# Homo sapiens Actin nucleation promoting factor (WASH) [A9QQ22]

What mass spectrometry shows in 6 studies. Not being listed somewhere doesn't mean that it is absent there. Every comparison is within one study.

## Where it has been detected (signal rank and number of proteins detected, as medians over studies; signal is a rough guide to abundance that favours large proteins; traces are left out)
- gingival fibroblasts (Homo sapiens with Human alphaherpesvirus 1)	rank 1600 of 5200 (1 study)
- coronary artery smooth muscle cells	rank 1800 of 3700 (2 studies, 1800 to 1900)
- EBC-1 cells	rank 2900 of 7100 (1 study)
- HMC3 cells	rank 5300 of 8200 (1 study)

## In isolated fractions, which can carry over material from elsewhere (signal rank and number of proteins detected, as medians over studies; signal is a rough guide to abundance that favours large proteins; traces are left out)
- A549 cells, early endosomes (Homo sapiens with Influenza A virus)	rank 1700 of 7400 (1 study)
- A549 cells, late endosomes (Homo sapiens with Influenza A virus)	rank 1900 of 7200 (1 study)